N-Acetyltryptamine

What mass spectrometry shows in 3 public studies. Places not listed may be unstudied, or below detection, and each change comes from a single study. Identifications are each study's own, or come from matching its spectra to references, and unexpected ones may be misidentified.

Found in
• cecal contents (Rattus norvegicus) [1 study]
• several tissues (Zea mays) [1 study]
• gut microbiome culture (microbial community) [1 study]